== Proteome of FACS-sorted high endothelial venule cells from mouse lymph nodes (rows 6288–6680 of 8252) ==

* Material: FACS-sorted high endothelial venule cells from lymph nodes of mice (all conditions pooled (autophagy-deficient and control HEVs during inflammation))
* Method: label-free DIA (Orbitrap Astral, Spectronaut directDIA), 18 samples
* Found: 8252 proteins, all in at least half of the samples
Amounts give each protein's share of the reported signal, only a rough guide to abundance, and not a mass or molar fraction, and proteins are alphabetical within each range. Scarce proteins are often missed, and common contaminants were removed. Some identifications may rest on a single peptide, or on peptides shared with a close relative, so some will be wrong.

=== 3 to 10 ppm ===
4930523C07Rik (RIKEN cDNA 4930523C07 gene) [E9Q2T4]; Abcb8 (Mitochondrial potassium channel ATP-binding subunit) [Q9CXJ4]; Acp3 (Prostatic acid phosphatase) [Q8CE08]; Afg3l1 (Mitochondrial inner membrane m-AAA protease component AFG3L1) [Q920A7]; Agrn (Agrin) [A2ASQ1]; Agt (Angiotensinogen) [P11859]; Akap5 (A-kinase anchor protein 5) [D3YVF0]; Aldh1l2 (Mitochondrial 10-formyltetrahydrofolate dehydrogenase) [Q8K009]; Alg12 (Dol-P-Man:Man(7)GlcNAc(2)-PP-Dol alpha-1,6-mannosyltransferase) [Q8VDB2]; Als2 (Alsin) [Q920R0]; Ankrd11 (Ankyrin repeat domain-containing protein 11) [E9Q4F7]; Ankrd54 (Ankyrin repeat domain-containing protein 54) [Q91WK7]; Ankzf1 (tRNA endonuclease ANKZF1) [Q80UU1]; Ap4s1 (AP-4 complex subunit sigma-1) [Q9WVL1].
Apol9a (Apol9a protein) [Q8VDU3]; Arhgap12 (Rho GTPase-activating protein 12) [Q8C0D4]; Arhgef10 (Rho guanine nucleotide exchange factor 10) [Q8C033]; Arhgef40 (Rho guanine nucleotide exchange factor 40) [Q3UPH7]; Armcx2 (Armadillo repeat-containing X-linked protein 2) [Q6A058]; Arnt (Aryl hydrocarbon receptor nuclear translocator) [P53762]; Ascc2 (Activating signal cointegrator 1 complex subunit 2) [Q91WR3]; Asxl2 (Putative Polycomb group protein ASXL2) [Q8BZ32]; Atxn1 (Ataxin-1) [P54254]; Avl9 (Late secretory pathway protein AVL9 homolog) [Q80U56]; Bach1 (Transcription regulator protein BACH1) [P97302]; Bcl9l (B-cell CLL/lymphoma 9-like protein) [Q67FY2]; Bltp2 (Bridge-like lipid transfer protein family member 2) [Q5SYL3]; Braf (Serine/threonine-protein kinase B-raf) [P28028].
Brd7 (Bromodomain-containing protein 7) [O88665]; Btbd1 (BTB/POZ domain-containing protein 1) [P58544]; C1galt1c1 (C1GALT1-specific chaperone 1) [Q9JMG2]; Cadm1 (Cell adhesion molecule 1) [Q8R5M8]; Casp9 (Caspase-9) [Q8C3Q9]; Ccdc85c (Coiled-coil domain-containing protein 85C) [E9Q6B2]; Ccdc97 (Coiled-coil domain-containing protein 97) [Q9DBT3]; Ccpg1 (Cell cycle progression protein 1) [Q640L3]; Cd180 (CD180 antigen) [Q62192]; Cd4 (T-cell surface glycoprotein CD4) [P06332]; Cdk1 (Cyclin-dependent kinase 1) [P11440]; Cep192 (Centrosomal protein 192) [E9Q4Y4]; Cep68 (Centrosomal protein of 68 kDa) [Q8C0D9]; Cfap36 (Cilia- and flagella-associated protein 36) [Q8C6E0].
Chd1l (Chromodomain-helicase-DNA-binding protein 1-like) [Q9CXF7]; Chst15 (Carbohydrate sulfotransferase 15) [Q91XQ5]; Chuk (Inhibitor of nuclear factor kappa-B kinase subunit alpha) [Q60680]; Cir1 (Corepressor interacting with RBPJ 1) [Q9DA19]; Clasrp (CLK4-associating serine/arginine rich protein) [Q8CFC7]; Cln3 (Battenin) [Q61124]; Cmip (C-Maf-inducing protein) [Q9D486]; Col6a4 (Collagen alpha-4(VI) chain) [A2AX52]; Coq3 (Ubiquinone biosynthesis O-methyltransferase, mitochondrial) [Q8BMS4]; Coq8b (Atypical kinase COQ8B, mitochondrial) [Q566J8]; Cttnbp2 (Cortactin-binding protein 2) [B9EJA2]; Cyld (Ubiquitin carboxyl-terminal hydrolase CYLD) [Q80TQ2]; Cyp4v2 (Cytochrome P450 4V2) [Q9DBW0]; Dbndd2 (Dysbindin domain-containing protein 2) [Q9CRD4].
Dcaf11 (DDB1- and CUL4-associated factor 11) [Q91VU6]; Dcp1b (mRNA-decapping enzyme 1B) [Q3U564]; Dcxr (L-xylulose reductase) [Q91X52]; Ddx49 (Probable ATP-dependent RNA helicase DDX49) [Q4FZF3]; Dgkd (Diacylglycerol kinase delta) [E9PUQ8]; Dhcr24 (Delta(24)-sterol reductase) [Q8VCH6]; Dicer1 (Endoribonuclease Dicer) [Q8R418]; Dipk2b (Divergent protein kinase domain 2B) [Q8C3I9]; Dmxl1 (DmX-like protein 1) [Q6PNC0]; Dnajc16 (DnaJ homolog subfamily C member 16) [Q80TN4]; Dnmbp (Dynamin-binding protein) [Q6TXD4]; Dpys (Dihydropyrimidinase) [Q9EQF5]; Dxo (Decapping and exoribonuclease protein) [O70348]; Ears2 (Nondiscriminating glutamyl-tRNA synthetase EARS2, mitochondrial) [Q9CXJ1].
Ecsit (Evolutionarily conserved signaling intermediate in Toll pathway, mitochondrial) [Q9QZH6]; Eef1a2 (Elongation factor 1-alpha 2) [P62631]; Eef1akmt2 (EEF1A lysine methyltransferase 2) [Q9D853]; Eif2s3y (Eukaryotic translation initiation factor 2 subunit 3, Y-linked) [Q9Z0N2]; Elf4 (ETS-related transcription factor Elf-4) [Q9Z2U4]; Ep300 (Histone acetyltransferase p300) [B2RWS6]; Ep400 (E1A-binding protein p400) [Q8CHI8]; Eppk1 (Epiplakin) [Q8R0W0]; Ercc1 (DNA excision repair protein ERCC-1) [P07903]; Ercc3 (General transcription and DNA repair factor IIH helicase/translocase subunit XPB) [P49135]; Ess2 (Splicing factor ESS-2 homolog) [O70279]; Extl2 (Exostosin-like 2) [Q9ES89]; Fam104a (Family with sequence similarity 104, member A) [A2A6P4]; Fam89b (Leucine repeat adapter protein 25) [Q9QUI1].
Fam98a (Protein FAM98A) [Q3TJZ6]; Fbxo45 (F-box/SPRY domain-containing protein 1) [Q8K3B1]; Fcgr2 (Low affinity immunoglobulin gamma Fc region receptor II) [P08101]; Fchsd2 (F-BAR and double SH3 domains protein 2) [Q3USJ8]; Fgd6 (FYVE, RhoGEF and PH domain-containing protein 6) [Q69ZL1]; Fibp (Acidic fibroblast growth factor intracellular-binding protein) [Q9JI19]; Fmc1 (Protein FMC1 homolog) [Q9CR13]; Fxn (Frataxin, mitochondrial) [O35943]; Gca (Grancalcin) [Q8VC88]; Gcfc2 (Intron Large complex component GCFC2) [Q8BKT3]; Gdf2 (Growth/differentiation factor 2) [Q9WV56]; Gemin4 (Gem (Nuclear organelle) associated protein 4) [Q6P6L6]; Glrx2 (Glutaredoxin-2, mitochondrial) [Q923X4]; Gm55359 (Predicted gene, 55359) [A0A2I3BQS8].
Gnl3l (Guanine nucleotide-binding protein-like 3-like protein) [Q6PGG6]; Gorab (RAB6-interacting golgin) [Q8BRM2]; Gpat4 (Glycerol-3-phosphate acyltransferase 4) [Q8K2C8]; Gpm6a (Neuronal membrane glycoprotein M6-a) [P35802]; Gpn1 (GPN-loop GTPase 1) [Q8VCE2]; Grap2 (GRB2-related adaptor protein 2) [O89100]; Gtf2e1 (General transcription factor IIE subunit 1) [Q9D0D5]; Gtf2h3 (General transcription factor IIH subunit 3) [Q8VD76]; Gtpbp10 (GTP-binding protein 10) [Q8K013]; Gys1 (Glycogen [starch] synthase, muscle) [Q9Z1E4]; H2-T22 (Histocompatibility 2, T region locus 22) [Q31615]; H2-T24 (Histocompatibility 2, T region locus 24) [F8VQG4]; Haus8 (HAUS augmin-like complex subunit 8) [Q99L00]; Hax1 (HCLS1-associated protein X-1) [O35387].
Hdac6 (Protein deacetylase HDAC6) [Q9Z2V5]; Hdhd3 (Haloacid dehalogenase-like hydrolase domain-containing protein 3) [Q9CYW4]; Heca (Hdc homolog, cell cycle regulator) [Q3V1N5]; Heph (Hephaestin) [Q9Z0Z4]; Herpud2 (Homocysteine-responsive endoplasmic reticulum-resident ubiquitin-like domain member 2 protein) [Q9JJC9]; Hlcs (Biotin--protein ligase) [Q920N2]; Hps5 (BLOC-2 complex member HPS5) [P59438]; Hsd11b1 (11-beta-hydroxysteroid dehydrogenase 1) [P50172]; Hspa12a (Heat shock 70 kDa protein 12A) [Q8K0U4]; Icmt (Protein-S-isoprenylcysteine O-methyltransferase) [Q9EQK7]; Id3 (DNA-binding protein inhibitor ID-3) [P41133]; Ift22 (Intraflagellar transport protein 22 homolog) [Q9DAI2]; Ighg3 (Ig gamma-3 chain C region) [P03987]; Ighv1-47 (Immunoglobulin heavy variable 1-47) [A0A075B5V8].
Ighv14-1 (Immunoglobulin heavy variable 14-1) [A0A075B5R4]; Ighv5-17 (Immunoglobulin heavy variable 5-17) [A0A075B5R1]; Igkv13-84 (Immunoglobulin kappa chain variable 13-84) [A0A140T8N3]; Igkv9-124 (Immunoglobulin kappa chain variable 9-124) [A0A075B5K2]; Iigp1c (Interferon-gamma-inducible GTPase Ifgga2 protein) [Q3UED7]; Ikzf1 (DNA-binding protein Ikaros) [Q03267]; Il10rb (Interleukin-10 receptor subunit beta) [Q61190]; Il1rn (Interleukin-1 receptor antagonist protein) [P25085]; Ing5 (Inhibitor of growth protein 5) [Q9D8Y8]; Inpp5b (Type II inositol 1,4,5-trisphosphate 5-phosphatase) [Q8K337]; Irf1 (Interferon regulatory factor 1) [P15314]; Itgam (Integrin alpha-M) [P05555]; Itprip (Inositol 1,4,5-trisphosphate receptor-interacting protein) [Q3TNL8]; Jmy (Junction-mediating and -regulatory protein) [Q9QXM1].
Kat14 (Cysteine-rich protein 2-binding protein) [Q8CID0]; Kat5 (Histone acetyltransferase KAT5) [Q8CHK4]; Kat8 (Histone acetyltransferase KAT8) [Q9D1P2]; Katna1 (Katanin p60 ATPase-containing subunit A1) [Q9WV86]; Kbtbd11 (Kelch repeat and BTB domain-containing protein 11) [Q8BNW9]; Kctd18 (Potassium channel tetramerisation domain containing 18) [E0CZ26]; Kdm5c (Lysine-specific demethylase 5C) [P41230]; Kif3b (Kinesin-like protein KIF3B) [Q61771]; Kin (DNA/RNA-binding protein KIN17) [Q8K339]; Kit (Mast/stem cell growth factor receptor Kit) [P05532]; Klf3 (Krueppel-like factor 3) [Q60980]; Kmt2a (Histone-lysine N-methyltransferase 2A) [P55200]; L3hypdh (Trans-L-3-hydroxyproline dehydratase) [Q9CXA2]; Lage3 (EKC/KEOPS complex subunit Lage3) [Q9CR70].
Leng8 (Leukocyte receptor cluster member 8 homolog) [Q8CBY3]; Leprot (Leptin receptor gene-related protein) [O89013]; Lias (Lipoyl synthase, mitochondrial) [Q99M04]; Lipt2 (Octanoyl-[acyl-carrier-protein]:protein N-octanoyltransferase LIPT2, mitochondrial) [Q9D009]; Lpin1 (Phosphatidate phosphatase LPIN1) [Q91ZP3]; Lrp1 (Prolow-density lipoprotein receptor-related protein 1) [Q91ZX7]; Lrrc1 (Leucine-rich repeat-containing protein 1) [Q80VQ1]; Lrrc14 (Leucine-rich repeat-containing protein 14) [Q8VC16]; Lsm14b (Protein LSM14 homolog B) [Q8CGC4]; Ly86 (Lymphocyte antigen 86) [O88188]; Maged1 (Melanoma-associated antigen D1) [Q9QYH6]; Mal2 (Protein MAL2) [Q8BI08]; Maml2 (Mastermind like transcriptional coactivator 2) [F6U238]; Map2k7 (Dual specificity mitogen-activated protein kinase kinase 7) [Q8CE90].
Map4k1 (Mitogen-activated protein kinase kinase kinase kinase 1) [P70218]; Mapk11 (Mitogen-activated protein kinase 11) [Q9WUI1]; Mb (Myoglobin) [P04247]; Med21 (Mediator of RNA polymerase II transcription subunit 21) [Q9CQ39]; Met (Hepatocyte growth factor receptor) [P16056]; Mettl13 (eEF1A lysine and N-terminal methyltransferase) [Q91YR5]; Mfap5 (Microfibrillar-associated protein 5) [Q9QZJ6]; Mib1 (E3 ubiquitin-protein ligase MIB1) [Q80SY4]; Micall1 (MICAL-like protein 1) [Q8BGT6]; Mlh1 (DNA mismatch repair protein Mlh1) [Q9JK91]; Mon1a (Vacuolar fusion protein MON1 homolog A) [Q6PDG8]; Mon1b (Vacuolar fusion protein MON1 homolog B) [Q8BMQ8]; Mpp7 (MAGUK p55 subfamily member 7) [Q8BVD5]; Mrm3 (rRNA methyltransferase 3, mitochondrial) [Q5ND52].
Mrs2 (Magnesium transporter MRS2 homolog, mitochondrial) [Q5NCE8]; Msantd4 (Myb/SANT-like DNA-binding domain-containing protein 4) [Q91YU3]; Msl2 (E3 ubiquitin-protein ligase MSL2) [Q69ZF8]; Mtatp6 (ATP synthase F(0) complex subunit a) [P00848]; Mterf2 (Transcription termination factor 2, mitochondrial) [Q8BKY8]; Mthfd2l (Bifunctional methylenetetrahydrofolate dehydrogenase/cyclohydrolase 2, mitochondrial) [D3YZG8]; Mtmr11 (Myotubularin-related protein 11) [Q3V1L6]; Mtss2 (Protein MTSS 2) [Q6P9S0]; Mttp (Microsomal triglyceride transfer protein large subunit) [O08601]; Mul1 (Mitochondrial ubiquitin ligase activator of NFKB 1) [Q8VCM5]; Myo5a (Unconventional myosin-Va) [Q99104]; Myrip (Rab effector MyRIP) [Q8K3I4]; Nars2 (Asparaginyl-tRNA synthetase) [Q8BGV0]; Natd1 (Protein NATD1) [Q9DBW3].
Nav1 (Neuron navigator 1) [Q8CH77]; Nbl1 (Neuroblastoma suppressor of tumorigenicity 1) [Q61477]; Nbr1 (Next to BRCA1 gene 1 protein) [P97432]; Ncald (Neurocalcin-delta) [Q91X97]; Ncf1 (Neutrophil cytosol factor 1) [Q09014]; Ncoa6 (Nuclear receptor coactivator 6) [Q9JL19]; Ndufaf5 (Arginine-hydroxylase NDUFAF5, mitochondrial) [A2APY7]; Ndufaf6 (NADH dehydrogenase (ubiquinone) complex I, assembly factor 6) [A2AIL4]; Nedd1 (Protein NEDD1) [P33215]; Nexn (Nexilin) [Q7TPW1]; Nfxl1 (Nuclear transcription factor, X-box binding-like 1) [E9Q8I7]; Ngdn (Neuroguidin) [Q9DB96]; Nhsl2 (NHS-like protein 2) [B1AXH1]; Nktr (NK-tumor recognition protein) [P30415].
Noa1 (Nitric oxide-associated protein 1) [Q9JJG9]; Noc3l (Nucleolar complex protein 3 homolog) [Q8VI84]; Nol8 (Nucleolar protein 8) [Q3UHX0]; Noxo1 (NADPH oxidase organizer 1) [Q8VCM2]; Nsmce1 (Non-structural maintenance of chromosomes element 1 homolog) [Q9D720]; Nsun5 (28S rRNA (cytosine-C(5))-methyltransferase) [Q8K4F6]; Nudt8 (Mitochondrial coenzyme A diphosphatase NUDT8) [Q9CR24]; Numbl (Numb-like protein) [O08919]; Nup42 (Nucleoporin NUP42) [Q8CIC2]; Ofd1 (Centriole and centriolar satellite protein OFD1) [Q80Z25]; Ogfod1 (Prolyl 3-hydroxylase OGFOD1) [Q3U0K8]; Oplah (5-oxoprolinase) [Q8K010]; Optn (Optineurin) [Q8K3K8]; Orc1 (Origin recognition complex subunit 1) [Q9Z1N2].
Orc5 (Origin recognition complex subunit 5) [Q9WUV0]; Ormdl2 (ORM1-like protein 2) [Q9CQZ0]; Otud7b (OTU domain-containing protein 7B) [B2RUR8]; Palld (Palladin) [Q9ET54]; Parg (Poly(ADP-ribose) glycohydrolase) [O88622]; Parp10 (Protein mono-ADP-ribosyltransferase PARP10) [Q8CIE4]; Pars2 (Probable proline--tRNA ligase, mitochondrial) [Q8CFI5]; Paxip1 (PAX-interacting protein 1) [Q6NZQ4]; Pbx2 (Pre-B-cell leukemia transcription factor 2) [O35984]; Pdcd2 (Programmed cell death protein 2) [P46718]; Pde1b (Dual specificity calcium/calmodulin-dependent 3',5'-cyclic nucleotide phosphodiesterase 1B) [Q01065]; Pdlim3 (PDZ and LIM domain protein 3) [O70209]; Pdpk1 (3-phosphoinositide-dependent protein kinase 1) [Q9Z2A0]; Pfkfb3 (6-phosphofructo-2-kinase/fructose-2, 6-biphosphatase 3 splice variant 2) [A7UAK5].
Pgap1 (GPI inositol-deacylase) [Q3UUQ7]; Phf12 (PHD finger protein 12) [Q5SPL2]; Phf21a (PHD finger protein 21A) [Q6ZPK0]; Pias1 (E3 SUMO-protein ligase PIAS1) [O88907]; Pign (GPI ethanolamine phosphate transferase 1) [Q9R1S3]; Pinx1 (PIN2/TERF1-interacting telomerase inhibitor 1) [Q9CZX5]; Pip4p2 (Type 2 phosphatidylinositol 4,5-bisphosphate 4-phosphatase) [Q9CZX7]; Pitpnm1 (Membrane-associated phosphatidylinositol transfer protein 1) [O35954]; Pknox1 (Homeobox protein PKNOX1) [O70477]; Pla2g12a (Group XIIA secretory phospholipase A2) [Q9EPR2]; Plekha3 (Pleckstrin homology domain-containing family A member 3) [Q9ERS4]; Plekho1 (Pleckstrin homology domain-containing family O member 1) [Q9JIY0]; Pmvk (Phosphomevalonate kinase) [Q9D1G2]; Pno1 (RNA-binding protein PNO1) [Q9CPS7].
Poc5 (Centrosomal protein POC5) [Q9DBS8]; Polr1b (DNA-directed RNA polymerase I subunit RPA2) [P70700]; Polr3a (DNA-directed RNA polymerase subunit) [B2RXC6]; Polr3c (DNA-directed RNA polymerase III subunit RPC3) [Q9D483]; Ppip5k2 (Inositol hexakisphosphate and diphosphoinositol-pentakisphosphate kinase 2) [Q6ZQB6]; Ppm1d (Protein phosphatase 1D) [Q9QZ67]; Ppp1r37 (Protein phosphatase 1 regulatory subunit 37) [Q8BKR5]; Prkca (Protein kinase C alpha type) [P20444]; Prkcb (Protein kinase C beta type) [P68404]; Prkci (Protein kinase C iota type) [Q62074]; Prkdc (DNA-dependent protein kinase catalytic subunit) [P97313]; Prrc2b (Protein PRRC2B) [Q7TPM1]; Psme4 (Proteasome activator complex subunit 4) [Q5SSW2]; Psmg3 (Proteasome assembly chaperone 3) [Q9CZH3].
Ptcd1 (Pentatricopeptide repeat-containing protein 1, mitochondrial) [Q8C2E4]; Pus7 (Pseudouridylate synthase 7 homolog) [Q91VU7]; Pwwp2a (PWWP domain-containing protein 2A) [Q69Z61]; Pygo2 (Pygopus 2) [Q80V76]; Q8C5K5 (Uncharacterized protein CXorf38 homolog); Q9CWU4 (UPF0690 protein C1orf52 homolog); Qser1 (Glutamine and serine-rich protein 1) [A0A338P6K9]; Rab11fip2/Rab11fip1 (Rab11 family-interacting protein 2) [G3XA57]; Rab27b (Ras-related protein Rab-27B) [Q99P58]; Raf1 (RAF proto-oncogene serine/threonine-protein kinase) [Q99N57]; Ralbp1 (RalA-binding protein 1) [Q62172]; Ralgapa2 (Ral GTPase-activating protein subunit alpha-2) [A3KGS3]; Rbm34 (RNA-binding protein 34) [Q8C5L7]; Rbm45 (RNA-binding protein 45) [Q8BHN5].
Rcc1l (RCC1-like G exchanging factor-like protein) [Q9CYF5]; Rfxap (Regulatory factor X-associated protein) [Q8VCG9]; Rgp1 (RAB6A-GEF complex partner protein 2) [Q8BHT7]; Rhbdd1 (Rhomboid-related protein 4) [Q8BHC7]; Rhbdf2 (Inactive rhomboid protein 2) [Q80WQ6]; Ric1 (Guanine nucleotide exchange factor subunit RIC1) [Q69ZJ7]; Riok1 (Serine/threonine-protein kinase RIO1) [Q922Q2]; Riok3 (Serine/threonine-protein kinase RIO3) [Q9DBU3]; Rnaseh2b (Ribonuclease H2 subunit B) [Q80ZV0]; Rnaseh2c (Ribonuclease H2 subunit C) [Q9CQ18]; Rnf11 (RING finger protein 11) [Q9QYK7]; Rrp8 (Ribosomal RNA-processing protein 8) [Q9DB85]; Rsrp1 (Arginine/serine-rich protein 1) [Q3UC65]; Rusc1 (AP-4 complex accessory subunit RUSC1) [Q8BG26].
Rxrb (Retinoic acid receptor RXR-beta) [P28704]; Samd4b (Protein Smaug homolog 2) [Q80XS6]; Scnm1 (Sodium channel modifier 1) [Q8K136]; Sema6a (Semaphorin-6A) [O35464]; Serpina3n (Serine protease inhibitor A3N) [Q91WP6]; Sh2b1 (SH2B adapter protein 1) [Q91ZM2]; Sh3tc2 (SH3 domain and tetratricopeptide repeat-containing protein 2) [Q80VA5]; Slc25a40 (Mitochondrial glutathione transporter SLC25A40) [Q8BGP6]; Slc2a13 (Proton myo-inositol cotransporter) [Q3UHK1]; Slc30a6 (Zinc transporter 6) [Q8BJM5]; Slc39a11 (Zinc transporter ZIP11) [Q8BWY7]; Slc39a6 (Zinc transporter ZIP6) [Q8C145]; Slc49a4 (Solute carrier family 49 member 4) [Q8BFQ6]; Slc7a6 (Y+L amino acid transporter 2) [Q8BGK6].
Slc7a6os (Probable RNA polymerase II nuclear localization protein SLC7A6OS) [Q7TPE5]; Smg6 (Telomerase-binding protein EST1A) [P61406]; Smim14 (Small integral membrane protein 14) [Q91VT8]; Smim8 (Small integral membrane protein 8) [Q9CQQ0]; Snx13 (Sorting nexin-13) [Q6PHS6]; Snx14 (Sorting nexin-14) [Q8BHY8]; Sqle (Squalene monooxygenase) [P52019]; Ssna1 (Microtubule nucleation factor SSNA1) [Q9JJ94]; St6galnac4 (Alpha-N-acetyl-neuraminyl-2,3-beta-galactosyl-1,3-N-acetyl-galactosaminide alpha-2,6-sialyltransferase) [Q9R2B6]; Stard10 (START domain-containing protein 10) [Q9JMD3]; Stard3 (StAR-related lipid transfer protein 3) [Q61542]; Stard4 (StAR-related lipid transfer protein 4) [Q99JV5]; Steap3 (Metalloreductase STEAP3) [Q8CI59]; Stk11 (Serine/threonine-protein kinase STK11) [Q9WTK7].
Stx11 (Syntaxin-11) [Q9D3G5]; Supt3 (SPT3, SAGA and STAGA complex component) [Q8BVY4]; Supt7l (STAGA complex 65 subunit gamma) [Q9CZV5]; Suv39h1 (Histone-lysine N-methyltransferase SUV39H1) [O54864]; Syde1 (Rho GTPase-activating protein SYDE1) [Q9DBZ9]; Sytl4 (Synaptotagmin-like protein 4) [Q9R0Q1]; Tab1 (TGF-beta-activated kinase 1 and MAP3K7-binding protein 1) [Q8CF89]; Tacc2 (Transforming acidic coiled-coil-containing protein 2) [Q9JJG0]; Taf1 (Transcription initiation factor TFIID subunit 1) [Q80UV9]; Tatdn1 (Deoxyribonuclease TATDN1) [Q6P8M1]; Tbc1d2 (TBC1 domain family member 2A) [B1AVH7]; Tbc1d8 (TBC1 domain family member 8) [Q9Z1A9]; Tbck (TBC domain-containing protein kinase-like protein) [Q8BM85]; Tbx3 (T-box transcription factor TBX3) [P70324].
Tdg (G/T mismatch-specific thymine DNA glycosylase) [P56581]; Tent4b (Terminal nucleotidyltransferase 4B) [Q68ED3]; Tesl1 (Testin) [B1AXB9]; Tex2 (Testis-expressed protein 2) [Q6ZPJ0]; Tfrc (Transferrin receptor protein 1) [Q62351]; Them4 (Acyl-coenzyme A thioesterase THEM4) [Q3UUI3]; Thnsl2 (Threonine synthase-like 2) [Q80W22]; Tifa (TRAF-interacting protein with FHA domain-containing protein A) [Q793I8]; Timm17a (Mitochondrial import inner membrane translocase subunit Tim17-A) [Q9Z0V8]; Tlk1 (Serine/threonine-protein kinase tousled-like 1) [Q8C0V0]; Tmem120a (Transmembrane protein 120A) [Q8C1E7]; Tmem126b (Complex I assembly factor TMEM126B, mitochondrial) [Q9D1R1]; Tmem131 (Transmembrane protein 131) [O70472]; Tmem134 (Transmembrane protein 134) [Q8R0J4].
Tmem147 (BOS complex subunit TMEM147) [Q9CQG6]; Tmem181a (Transmembrane protein 181A) [A0A338P7C9]; Tmem9 (Proton-transporting V-type ATPase complex assembly regulator TMEM9) [Q9CR23]; Tnfrsf14 (Tumor necrosis factor receptor superfamily member 14) [Q80WM9]; Tnfrsf22 (Tumor necrosis factor receptor superfamily member 22) [Q9ER62]; Top3b (DNA topoisomerase 3-beta-1) [Q9Z321]; Traf1 (TNF receptor-associated factor 1) [P39428]; Traf2 (TNF receptor-associated factor 2) [P39429]; Trappc10 (Trafficking protein particle complex subunit 10) [Q3TLI0]; Trmt1 (tRNA (guanine(26)-N(2))-dimethyltransferase) [Q3TX08]; Trnau1ap (tRNA selenocysteine 1-associated protein 1) [Q80VC6]; Trp53rka (non-specific serine/threonine protein kinase) [Q5U452]; Ttc13 (Tetratricopeptide repeat domain 13) [A0A1L1SSC7]; Ttc5 (Tetratricopeptide repeat protein 5) [Q99LG4].
Ubash3b (Ubiquitin-associated and SH3 domain-containing protein B) [Q8BGG7]; Uimc1 (BRCA1-A complex subunit RAP80) [Q5U5Q9]; Urb1 (Nucleolar pre-ribosomal-associated protein 1) [Q571H0]; Usp6nl (USP6 N-terminal-like protein) [Q80XC3]; Uvrag (UV radiation resistance-associated protein) [Q8K245]; Vps37b (Vacuolar protein sorting-associated protein 37B) [Q8R0J7]; Vps41 (Vacuolar protein sorting-associated protein 41 homolog) [Q5KU39]; Wdfy4 (WD repeat- and FYVE domain-containing protein 4) [E9Q2M9]; Wdr45b (WD repeat domain phosphoinositide-interacting protein 3) [Q9CR39]; Wdr7 (WD repeat-containing protein 7) [Q920I9]; Wdr76 (WD repeat-containing protein 76) [A6PWY4]; Xrn1 (5'-3' exoribonuclease 1) [P97789]; Ypel5 (Protein yippee-like 5) [P62700]; Zbtb14 (Zinc finger and BTB domain-containing protein 14) [Q08376].
Zc2hc1a (Zinc finger C2HC domain-containing protein 1A) [Q8BJH1]; Zc3h7a (Zinc finger CCCH type containing 7 A) [E9PWW6]; Zdhhc7 (Palmitoyltransferase ZDHHC7) [Q91WU6]; Zeb1 (Zinc finger E-box-binding homeobox 1) [Q64318]; Zfp362 (Zinc finger protein 362) [B1ASA5]; Zfyve27 (Protrudin) [Q3TXX3]; Zgpat (Zinc finger CCCH-type with G patch domain-containing protein) [Q8VDM1]; Zhx1 (Zinc fingers and homeoboxes protein 1) [P70121]; Znf281 (Zinc finger protein 281) [Q99LI5]; Znf318 (Zinc finger protein 318) [Q99PP2]; Znf524 (Zinc finger protein 524) [Q9D0B1]; Znf652 (Zinc finger protein 652) [Q5DU09]; Znf865 (Zinc finger protein 865) [Q3U3I9]; Zng1 (Zinc-regulated GTPase metalloprotein activator 1) [Q8VEH6].
Zrsr2 (U2 small nuclear ribonucleoprotein auxiliary factor 35 kDa subunit-related protein 2) [Q62377].